EHD4 (EH domain containing 4) in Macaca mulatta

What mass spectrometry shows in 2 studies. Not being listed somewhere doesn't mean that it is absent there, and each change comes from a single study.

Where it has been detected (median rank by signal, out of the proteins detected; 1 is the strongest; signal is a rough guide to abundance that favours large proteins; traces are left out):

- lung: no. 200 of 6200 (1 study)
- aortic arch: no. 220 of 4800 (1 study)
- carotid artery: no. 230 of 4500 (1 study)
- thyroid gland: no. 300 of 5000 (1 study)
- cecum: no. 660 of 6500 (1 study)
- kidney: no. 660 of 5900 (1 study)
- femoral artery: no. 520 of 3500 (1 study)
- stomach: no. 760 of 6600 (1 study)
- heart: no. 600 of 3300 (1 study)
- uterus: no. 820 of 4800 (1 study)
- pancreas: no. 950 of 5300 (1 study)
- ileocecum: no. 1000 of 5300 (1 study)
- skin of back: no. 1200 of 5300 (1 study)
- ovary: no. 1100 of 4400 (1 study)
- fallopian tube: no. 1400 of 6400 (1 study)
- duodenum: no. 1400 of 5900 (1 study)
- pituitary gland: no. 1600 of 7200 (1 study)
- seminal plasma: no. 750 of 1600 (1 study)
- hippocampus: no. 1400 of 5800 (1 study)
- adrenal gland: no. 1700 of 7100 (1 study)
- spleen: no. 1800 of 6400 (1 study)
- facial skin: no. 1400 of 3400 (1 study)
- thymus: no. 2000 of 6800 (1 study)
- femoral vein: no. 1600 of 3300 (1 study)
- supramarginal gyrus: no. 3100 of 6200 (1 study)
- liver: no. 2800 of 4900 (1 study)
- hypothalamus: no. 3200 of 6100 (1 study)
- frontal pole: no. 3200 of 6000 (1 study)
- superior temporal gyrus: no. 3800 of 6000 (1 study)